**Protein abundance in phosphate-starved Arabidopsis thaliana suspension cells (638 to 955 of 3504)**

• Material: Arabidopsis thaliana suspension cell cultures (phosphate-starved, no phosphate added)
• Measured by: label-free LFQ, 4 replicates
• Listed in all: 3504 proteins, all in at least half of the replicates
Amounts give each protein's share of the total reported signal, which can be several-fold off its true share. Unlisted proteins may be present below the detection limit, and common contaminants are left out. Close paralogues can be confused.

638. At2g40290 Eukaryotic translation initiation factor 2 subunit alpha homolog [0.031%]
639. EMB3004 Bifunctional 3-dehydroquinate dehydratase/shikimate dehydrogenase, chloroplastic [0.03%]
640. GLO1 Glycolate oxidase 1 [0.03%]
641. At2g02050 NADH dehydrogenase [ubiquinone] 1 beta subcomplex subunit 7 [0.03%]
642. ACX1 Peroxisomal acyl-coenzyme A oxidase 1 [0.03%]
643. RBG7 Glycine-rich RNA-binding protein 7 [0.03%]
644. PAT Bifunctional aspartate aminotransferase and glutamate/aspartate-prephenate aminotransferase [0.03%]
645. UMK3 UMP-CMP kinase 3 [0.03%]
646. NIT2 Nitrilase 2 [0.03%]
647. RRF Ribosome-recycling factor, chloroplastic [0.03%]
648. RPL28C Large ribosomal subunit protein eL28y [0.03%]
649. RPL21E/RPL21A Large ribosomal subunit protein eL21x/eL21w [0.03%]
650. MMT1 Methionine S-methyltransferase [0.03%]
651. SR34A Serine/arginine-rich splicing factor SR34A [0.03%]
652. EIF4G Eukaryotic translation initiation factor 4G [0.03%]
653. AT5G19820.1 ARM repeat superfamily protein [0.029%]
654. RPS7C Small ribosomal subunit protein eS7x [0.029%]
655. CGS1 Cystathionine gamma-synthase 1, chloroplastic [0.029%]
656. AT2G15860 BAT2 domain protein [0.029%]
657. TUBB9 Tubulin beta-9 chain [0.029%]
658. ENO1 Enolase 1, chloroplastic [0.029%]
659. CML27 Probable calcium-binding protein CML27 [0.029%]
660. RPL35B/RPL35D Large ribosomal subunit protein uL29y [0.029%]
661. TIM9 Mitochondrial import inner membrane translocase subunit TIM9 [0.029%]
662. FD3 Ferredoxin-3, chloroplastic [0.029%]
663. RHM3 Trifunctional UDP-glucose 4,6-dehydratase/UDP-4-keto-6-deoxy-D-glucose 3,5-epimerase/UDP-4-keto-L-rhamnose-reductase RHM3 [0.029%]
664. At4g17830 Acetylornithine deacetylase [0.029%]
665. PAD1/PAD2 Proteasome subunit alpha type-7-A [0.029%]
666. SFGH S-formylglutathione hydrolase [0.029%]
667. AT4G21580 oxidoreductase%2C zinc-binding dehydrogenase family protein [0.029%]
668. At1g76810 eukaryotic translation initiation factor 2 (eIF-2) family protein [0.028%]
669. CAP1 Cyclase-associated protein 1 [0.028%]
670. OASB Cysteine synthase, chloroplastic/chromoplastic [0.028%]
671. GYRA DNA gyrase subunit A, chloroplastic/mitochondrial [0.028%]
672. GAMMACA3 Gamma carbonic anhydrase 3, mitochondrial [0.028%]
673. CLPB3 Chaperone protein ClpB3, chloroplastic [0.028%]
674. DRT102 DNA damage-repair/toleration protein DRT102 [0.028%]
675. GDI2 Guanosine nucleotide diphosphate dissociation inhibitor 2 [0.028%]
676. AT4G37210 Tetratricopeptide repeat (TPR)-like superfamily protein [0.028%]
677. ERF1-2/ERF1-3 Eukaryotic peptide chain release factor subunit 1-2 [0.028%]
678. FOLD2 Bifunctional protein FolD 2 [0.028%]
679. RPS15A Small ribosomal subunit protein uS19u [0.028%]
680. PLAT1 PLAT domain-containing protein 1 [0.028%]
681. RPS24A Small ribosomal subunit protein eS24z [0.028%]
682. VLN3 Villin-3 [0.028%]
683. PAE7 Pectin acetylesterase 7 [0.027%]
684. PPI1 Proton pump-interactor 1 [0.027%]
685. RPN12A 26S proteasome non-ATPase regulatory subunit 8 homolog A [0.027%]
686. SAM2 S-adenosylmethionine synthase 2 [0.027%]
687. FLA2 Fasciclin-like arabinogalactan protein 2 [0.027%]
688. RPS24B Small ribosomal subunit protein eS24y [0.027%]
689. GSDA Guanosine deaminase [0.027%]
690. RICE1 Protein RISC-INTERACTING CLEARING 3'-5' EXORIBONUCLEASE 1 [0.027%]
691. CAT1 Catalase-1 [0.027%]
692. NUDT19 Nudix hydrolase 19, chloroplastic [0.027%]
693. At1g30230 Elongation factor 1-delta 1 [0.027%]
694. RPL34B/RPL34A Large ribosomal subunit protein eL34y [0.027%]
695. AT3G07720.1 Galactose oxidase/kelch repeat superfamily protein [0.027%]
696. LACS8 Long chain acyl-CoA synthetase 8 [0.027%]
697. AT5G60160.1 Zn-dependent exopeptidases superfamily protein [0.027%]
698. MS2 5-methyltetrahydropteroyltriglutamate--homocysteine methyltransferase 2 [0.027%]
699. At5g42570 B-cell receptor-associated 31-like protein [0.027%]
700. RGP5 Probable UDP-arabinopyranose mutase 5 [0.027%]
701. EXO Protein EXORDIUM [0.026%]
702. AT1G15140.1 FAD/NAD(P)-binding oxidoreductase [0.026%]
703. AT1G18070 Translation elongation factor EF1A/initiation factor IF2gamma family protein [0.026%]
704. NUA Nuclear-pore anchor [0.026%]
705. CBF5 H/ACA ribonucleoprotein complex subunit 4 [0.026%]
706. VTE3 2-methyl-6-phytyl-1,4-hydroquinone methyltransferase, chloroplastic [0.026%]
707. ACLB-2 ATP-citrate synthase beta chain protein 2 [0.026%]
708. ECA1 Calcium-transporting ATPase 1, endoplasmic reticulum-type [0.026%]
709. EFTS Elongation factor Ts, mitochondrial [0.026%]
710. At5g10920 Argininosuccinate lyase, chloroplastic [0.026%]
711. HSBP Heat shock factor-binding protein [0.026%]
712. PBB2/PBB1 Proteasome subunit beta type-7-B [0.026%]
713. CLPC1 Chaperone protein ClpC1, chloroplastic [0.026%]
714. AOX1C Ubiquinol oxidase 1c, mitochondrial [0.026%]
715. EMB3003 Dihydrolipoyllysine-residue acetyltransferase component 5 of pyruvate dehydrogenase complex, chloroplastic [0.026%]
716. WIN1 Acetylornithine aminotransferase, chloroplastic/mitochondrial [0.026%]
717. CIP1 COP1-interactive protein 1 [0.026%]
718. AT1G63660 GMP synthase (glutamine-hydrolyzing)%2C putative / glutamine amidotransferase [0.026%]
719. At3g12390 Nascent polypeptide-associated complex subunit alpha-like protein 1 [0.026%]
720. ERD3 Probable methyltransferase PMT21 [0.026%]
721. ABH1 Nuclear cap-binding protein subunit 1 [0.025%]
722. NAD-ME1 NAD-dependent malic enzyme 1, mitochondrial [0.025%]
723. BRO1 Vacuolar-sorting protein BRO1 [0.025%]
724. TIL Temperature-induced lipocalin-1 [0.025%]
725. PDF1A Peptide deformylase 1A, chloroplastic/mitochondrial [0.025%]
726. RPL32B Large ribosomal subunit protein eL32y [0.025%]
727. At1g60730 Probable aldo-keto reductase 5 [0.025%]
728. AT3G23600 alpha/beta-Hydrolases superfamily protein [0.025%]
729. QUA3 Probable pectin methyltransferase QUA3 [0.025%]
730. RPI3 Probable ribose-5-phosphate isomerase 3, chloroplastic [0.025%]
731. OTC Ornithine transcarbamylase, chloroplastic [0.025%]
732. QCR9 Cytochrome b-c1 complex subunit 9, mitochondrial [0.025%]
733. AMY3 Alpha-amylase 3, chloroplastic [0.025%]
734. NRP1 NAP1-related protein 1 [0.025%]
735. HMT-2 Homocysteine S-methyltransferase 2 [0.025%]
736. PDH-E1 ALPHA Pyruvate dehydrogenase E1 component subunit alpha-3, chloroplastic [0.025%]
737. G6PD2 Glucose-6-phosphate 1-dehydrogenase 2, chloroplastic [0.025%]
738. OEP37 Outer envelope pore protein 37, chloroplastic [0.024%]
739. GLDP1 Glycine dehydrogenase (decarboxylating) 1, mitochondrial [0.024%]
740. At2g47970 NPL4-like protein 2 [0.024%]
741. NRS/ER Bifunctional dTDP-4-dehydrorhamnose 3,5-epimerase/dTDP-4-dehydrorhamnose reductase [0.024%]
742. GPT1/GPT2 Glucose-6-phosphate/phosphate translocator 1, chloroplastic [0.024%]
743. PUMY Pseudouridine-5'-phosphate glycosidase [0.024%]
744. TIF3B1 Eukaryotic translation initiation factor 3 subunit B [0.024%]
745. FOLD4 Bifunctional protein FolD 4, chloroplastic [0.024%]
746. ACA11 Putative calcium-transporting ATPase 11, plasma membrane-type [0.024%]
747. AT4G14930 Survival protein SurE-like phosphatase/nucleotidase [0.024%]
748. At1g78830 EP1-like glycoprotein 2 [0.024%]
749. PGL3 6-phosphogluconolactonase 3, chloroplastic [0.024%]
750. BETAC-AD Beta-adaptin-like protein C [0.024%]
751. FACE1 CAAX prenyl protease 1 homolog [0.024%]
752. GAT1 Thioredoxin M3, chloroplastic [0.024%]
753. VSR4 Vacuolar-sorting receptor 4 [0.024%]
754. PBA1 Proteasome subunit beta type-6 [0.024%]
755. CARA Carbamoyl phosphate synthase small chain, chloroplastic [0.024%]
756. RPL8C Large ribosomal subunit protein uL2x [0.024%]
757. RPN10 26S proteasome non-ATPase regulatory subunit 4 homolog [0.024%]
758. SS1 Starch synthase 1, chloroplastic/amyloplastic [0.024%]
759. AT3G55220.1 Cleavage and polyadenylation specificity factor (CPSF) A subunit protein [0.024%]
760. CYP19-3 Peptidyl-prolyl cis-trans isomerase CYP19-3 [0.024%]
761. TRXM2 Thioredoxin M2, chloroplastic [0.024%]
762. AT2G34250 SecY protein transport family protein [0.024%]
763. VHA-H V-type proton ATPase subunit H [0.024%]
764. AIP1-2 Actin-interacting protein 1-2 [0.024%]
765. GSTF2/GSTF3 Glutathione S-transferase F2 [0.024%]
766. CSN3 COP9 signalosome complex subunit 3 [0.024%]
767. CLPP2 ATP-dependent Clp protease proteolytic subunit 2, mitochondrial [0.023%]
768. HEMB1 Delta-aminolevulinic acid dehydratase 1, chloroplastic [0.023%]
769. At1g04040 HAD superfamily%2C subfamily IIIB acid phosphatase [0.023%]
770. SEC24A Protein transport protein SEC24 A [0.023%]
771. PBG1 Proteasome subunit beta type-4 [0.023%]
772. At2g33220 NADH dehydrogenase [ubiquinone] 1 alpha subcomplex subunit 13-B [0.023%]
773. At2g20360 NADH dehydrogenase [ubiquinone] 1 alpha subcomplex subunit 9, mitochondrial [0.023%]
774. PHOS32 Universal stress protein PHOS32 [0.023%]
775. RE Protein RETICULATA, chloroplastic [0.023%]
776. QPT Nicotinate-nucleotide pyrophosphorylase [carboxylating], chloroplastic [0.023%]
777. AT3G56430.1 import inner membrane translocase subunit [0.023%]
778. PRS5 Ribose-phosphate pyrophosphokinase 5, chloroplastic [0.023%]
779. AHASS1 Acetolactate synthase small subunit 1, chloroplastic [0.023%]
780. TIM13 Mitochondrial import inner membrane translocase subunit TIM13 [0.023%]
781. SBP1 Selenium-binding protein 1 [0.023%]
782. RABA4A Ras-related protein RABA4a [0.023%]
783. PGD1 6-phosphogluconate dehydrogenase, decarboxylating 1, chloroplastic [0.023%]
784. At1g72550 Phenylalanine--tRNA ligase beta subunit, cytoplasmic [0.023%]
785. DHAR3 Glutathione S-transferase DHAR3, chloroplastic [0.023%]
786. PAP14 Probable inactive purple acid phosphatase 14 [0.023%]
787. At3g53970 Probable proteasome inhibitor [0.023%]
788. AT5G17000 Zinc-binding dehydrogenase family protein [0.023%]
789. FTSH3 ATP-dependent zinc metalloprotease FTSH 3, mitochondrial [0.023%]
790. MOD1 Enoyl-[acyl-carrier-protein] reductase [NADH], chloroplastic [0.023%]
791. IDH6 Isocitrate dehydrogenase [NAD] catalytic subunit 6, mitochondrial [0.023%]
792. PRF1 Profilin-1 [0.022%]
793. NUDT1 Nudix hydrolase 1 [0.022%]
794. MCM6 DNA replication licensing factor MCM6 [0.022%]
795. GNAT8 GCN5-related N-acetyltransferase 8 [0.022%]
796. MCM2 DNA replication licensing factor MCM2 [0.022%]
797. At3g05500 REF/SRPP-like protein At3g05500 [0.022%]
798. RCA Ribulose bisphosphate carboxylase/oxygenase activase, chloroplastic [0.022%]
799. At5g48960 HAD-superfamily hydrolase%2C subfamily IG%2C 5-nucleotidase [0.022%]
800. RABG3E Ras-related protein RABG3e [0.022%]
801. At3g22850 aluminum induced protein with YGL and LRDR motifs [0.022%]
802. TSA1 Tryptophan synthase alpha chain, chloroplastic [0.022%]
803. TMN12 Transmembrane 9 superfamily member 12 [0.022%]
804. At2g25970 KH domain-containing protein [0.022%]
805. QS Quinolinate synthase, chloroplastic [0.022%]
806. At4g18440 L-Aspartase-like family protein [0.022%]
807. At3g13160 Small ribosomal subunit protein mS79 (rPPR3b) [0.022%]
808. VAMP721/VAMP722 Vesicle-associated membrane protein 721 [0.022%]
809. WHY3 Single-stranded DNA-binding protein WHY3, chloroplastic [0.022%]
810. RH14 DEAD-box ATP-dependent RNA helicase 14 [0.022%]
811. CYCLASE1 Cyclase-like protein 1 [0.022%]
812. RPL35AD/RPL35AC Large ribosomal subunit protein eL33x [0.022%]
813. AT3G11780 MD-2-related lipid recognition domain-containing protein / ML domain-containing protein [0.022%]
814. RER4 Protein RETICULATA-RELATED 4, chloroplastic [0.021%]
815. At5g47030 ATP synthase subunit delta', mitochondrial [0.021%]
816. At5g46070 Guanylate-binding family protein [0.021%]
817. CYP22 Peptidyl-prolyl cis-trans isomerase CYP22 [0.021%]
818. FLOT1/FLOT2 Flotillin-like protein 1 [0.021%]
819. At3g62460 Putative endonuclease or glycosyl hydrolase [0.021%]
820. CHLP Geranylgeranyl diphosphate reductase, chloroplastic [0.021%]
821. GLYR1 Glyoxylate/succinic semialdehyde reductase 1 [0.021%]
822. GLN1-1/GLN1-4 Glutamine synthetase cytosolic isozyme 1-1 [0.021%]
823. PIP Proline iminopeptidase [0.021%]
824. At3g02760 Histidine--tRNA ligase, cytoplasmic [0.021%]
825. At1g71950 Proteinase inhibitor%2C propeptide [0.021%]
826. AT1G19540 NmrA-like negative transcriptional regulator family protein [0.021%]
827. NOP5-1 Probable nucleolar protein 5-1 [0.021%]
828. At2g19940 Probable N-acetyl-gamma-glutamyl-phosphate reductase, chloroplastic [0.021%]
829. CYN Cyanate hydratase [0.021%]
830. PDC2 Pyruvate decarboxylase 2 [0.021%]
831. UGGT UDP-glucose:glycoprotein glucosyltransferase [0.021%]
832. At2g03820 nonsense-mediated mRNA decay NMD3 family protein [0.021%]
833. UPL2 E3 ubiquitin-protein ligase UPL2 [0.021%]
834. TPL Protein TOPLESS [0.021%]
835. AT1G29250.1 Alba DNA/RNA-binding protein [0.021%]
836. At1g76160 SKU5 similar 5 [0.021%]
837. FKBP15-2 Peptidyl-prolyl cis-trans isomerase FKBP15-2 [0.021%]
838. BOB1 Protein BOBBER 1 [0.021%]
839. BSK1 Serine/threonine-protein kinase BSK1 [0.02%]
840. RPS10C Small ribosomal subunit protein eS10x [0.02%]
841. XK2 Xylulose kinase 2 [0.02%]
842. NAD9 NADH dehydrogenase [ubiquinone] iron-sulfur protein 3 [0.02%]
843. FKBP53 Peptidyl-prolyl cis-trans isomerase FKBP53 [0.02%]
844. AT4G00860.1 monopolar spindle protein (DUF1138) [0.02%]
845. NTF2 Nuclear transport factor 2 [0.02%]
846. CPK3 Calcium-dependent protein kinase 3 [0.02%]
847. AIG2LA AIG2-like protein A [0.02%]
848. AT1G50380 Prolyl oligopeptidase family protein [0.02%]
849. SEC23F Protein transport protein SEC23 F [0.02%]
850. HSP70-2/HSP70-18 Heat shock 70 kDa protein 2 [0.02%]
851. RPP1A Large ribosomal subunit protein P1w [0.02%]
852. SMD1B Small nuclear ribonucleoprotein SmD1b [0.02%]
853. RPP2B Large ribosomal subunit protein P2y [0.02%]
854. SGT1B Protein SGT1 homolog B [0.02%]
855. TIF3F1 Eukaryotic translation initiation factor 3 subunit F [0.02%]
856. TBL39 Protein trichome birefringence-like 39 [0.02%]
857. AGAL3 Alpha-galactosidase 3 [0.02%]
858. At2g21160 Translocon-associated protein subunit alpha [0.02%]
859. PP2AA3 Serine/threonine-protein phosphatase 2A 65 kDa regulatory subunit A gamma isoform [0.02%]
860. AT3G18860 transducin family protein / WD-40 repeat family protein [0.02%]
861. PATL4 Patellin-4 [0.02%]
862. ASNAP2 Alpha-soluble NSF attachment protein 2 [0.02%]
863. PHB6 Prohibitin-6, mitochondrial [0.02%]
864. PP2A4 Serine/threonine-protein phosphatase PP2A-4 catalytic subunit [0.02%]
865. RPL6A Large ribosomal subunit protein eL6z [0.02%]
866. At5g38830 Cysteine--tRNA ligase 2, cytoplasmic [0.02%]
867. CYTB5-D Cytochrome B5 isoform D [0.02%]
868. QCR6-1 Cytochrome b-c1 complex subunit 6-1, mitochondrial [0.019%]
869. PMM Phosphomannomutase [0.019%]
870. At5g67630 P-loop containing nucleoside triphosphate hydrolases superfamily protein [0.019%]
871. PGLP2 Phosphoglycolate phosphatase 2 [0.019%]
872. RABA5B Ras-related protein RABA5b [0.019%]
873. SE Serrate RNA effector molecule [0.019%]
874. IMDH2 3-isopropylmalate dehydrogenase 2, chloroplastic [0.019%]
875. At3g12260 NADH dehydrogenase [ubiquinone] 1 alpha subcomplex subunit 6 [0.019%]
876. At5g51830 Probable fructokinase-7 [0.019%]
877. ALAAT2 Alanine aminotransferase 2, mitochondrial [0.019%]
878. HPAT1 Hydroxyproline O-arabinosyltransferase 1 [0.019%]
879. APP1 Aminopeptidase P1 [0.019%]
880. DHS1 Phospho-2-dehydro-3-deoxyheptonate aldolase 1, chloroplastic [0.019%]
881. SCAMP4 Secretory carrier-associated membrane protein 4 [0.019%]
882. RPS12C Small ribosomal subunit protein eS12y [0.019%]
883. RPS2B/RPS2A Small ribosomal subunit protein uS5y/uS5u/uS5v [0.019%]
884. MCM3 DNA replication licensing factor MCM3 [0.019%]
885. PER17 Peroxidase 17 [0.019%]
886. ALDH6B2 Methylmalonate-semialdehyde dehydrogenase [acylating], mitochondrial [0.019%]
887. EIF4B2 Eukaryotic translation initiation factor 4B2 [0.019%]
888. At5g16730 WEB family protein At5g16730, chloroplastic [0.019%]
889. PUX5 Plant UBX domain-containing protein 5 [0.019%]
890. RANGAP2 RAN GTPase-activating protein 2 [0.019%]
891. SLY1 SEC1 family transport protein SLY1 [0.019%]
892. RTNLB3 Reticulon-like protein B3 [0.019%]
893. AT4G17140.1 pleckstrin homology (PH) domain-containing protein [0.019%]
894. At3g44330 M28 Zn-peptidase nicastrin [0.019%]
895. FTSH4 ATP-dependent zinc metalloprotease FTSH 4, mitochondrial [0.019%]
896. ETFA Electron transfer flavoprotein subunit alpha, mitochondrial [0.019%]
897. PAP6 Plastid-lipid-associated protein 6, chloroplastic [0.019%]
898. At1g42960 inner membrane localized protein [0.019%]
899. VHA-d1 V-type proton ATPase subunit d1 [0.018%]
900. ADK2 Adenylate kinase 3 [0.018%]
901. NPC3 Non-specific phospholipase C3 [0.018%]
902. MPK4 Mitogen-activated protein kinase 4 [0.018%]
903. VHA-a3 V-type proton ATPase subunit a3 [0.018%]
904. CFBP1 Fructose-1,6-bisphosphatase 1, chloroplastic [0.018%]
905. ALDH3H1 Aldehyde dehydrogenase family 3 member H1 [0.018%]
906. ASP3 Aspartate aminotransferase 3, chloroplastic [0.018%]
907. AT1G76140 Prolyl oligopeptidase family protein [0.018%]
908. SEC24B Protein transport protein SEC24 B [0.018%]
909. At2g20490 H/ACA ribonucleoprotein complex subunit 3-like protein [0.018%]
910. NLP3 Omega-amidase, chloroplastic [0.018%]
911. HIR1 Hypersensitive-induced response protein 1 [0.018%]
912. At5g44320 Eukaryotic translation initiation factor 3 subunit 7 (eIF-3) [0.018%]
913. ALY1 THO complex subunit 4A [0.018%]
914. At4g02580 NADH dehydrogenase [ubiquinone] flavoprotein 2, mitochondrial [0.018%]
915. AT3G53990.1 Adenine nucleotide alpha hydrolases-like superfamily protein [0.018%]
916. PPC3-1.2 Probable protein phosphatase 2C 20 [0.018%]
917. PPC3 Phosphoenolpyruvate carboxylase 3 [0.018%]
918. At3g55800 Sedoheptulose-1,7-bisphosphatase, chloroplastic [0.018%]
919. At3g61260 Uncharacterized protein At3g61260 [0.018%]
920. SCP2 Sterol carrier protein 2 [0.018%]
921. At3g53180 nodulin/glutamine synthase-like protein [0.018%]
922. At4g38370 Phosphoglycerate mutase family protein [0.018%]
923. NBP35 Cytosolic Fe-S cluster assembly factor NBP35 [0.018%]
924. MT-CYB Cytochrome b [0.018%]
925. At3g04600 Tryptophan--tRNA ligase, cytoplasmic [0.018%]
926. RPL37AC/RPL37AB Large ribosomal subunit protein eL43y [0.018%]
927. AT5G53620 RNA polymerase II degradation factor [0.018%]
928. TIF3E1 Eukaryotic translation initiation factor 3 subunit E [0.018%]
929. PAP12 Fe(3+)-Zn(2+) purple acid phosphatase 12 [0.018%]
930. PGMP Phosphoglucomutase, chloroplastic [0.018%]
931. EIF2B Eukaryotic translation initiation factor 2 subunit beta [0.018%]
932. PRMT11 Protein arginine N-methyltransferase 1.1 [0.018%]
933. At1g62020 Coatomer subunit alpha-1 [0.018%]
934. SYT1 Synaptotagmin-1 [0.018%]
935. IGPS Indole-3-glycerol phosphate synthase, chloroplastic [0.018%]
936. FBA2 Fructose-bisphosphate aldolase 2, chloroplastic [0.018%]
937. LA1 La protein 1 [0.018%]
938. ISU1 Iron-sulfur cluster assembly protein 1 [0.018%]
939. RABG3F Ras-related protein RABG3f [0.018%]
940. GSTZ1 Glutathione S-transferase Z1 [0.017%]
941. At1g75280 Isoflavone reductase homolog P3 [0.017%]
942. At2g45300 3-phosphoshikimate 1-carboxyvinyltransferase, chloroplastic [0.017%]
943. At4g20150 excitatory amino acid transporter [0.017%]
944. ECHIA Probable enoyl-CoA hydratase 1, peroxisomal [0.017%]
945. HAT Zinc finger BED domain-containing protein DAYSLEEPER [0.017%]
946. RPL5A Large ribosomal subunit protein uL18z [0.017%]
947. UXS3 UDP-glucuronic acid decarboxylase 3 [0.017%]
948. GEP Probable glutamyl endopeptidase, chloroplastic [0.017%]
949. SUMO1 Small ubiquitin-related modifier 1 [0.017%]
950. At1g63290 Aldolase-type TIM barrel family protein [0.017%]
951. UKL1 Uridine/cytidine kinase UKL1, chloroplastic [0.017%]
952. SDRA Short-chain dehydrogenase/reductase SDRA [0.017%]
953. SPR1 Protein SPIRAL1 [0.017%]
954. CEL1 Endoglucanase 8 [0.017%]
955. GDPDL4 Glycerophosphodiester phosphodiesterase GDPDL4 [0.017%]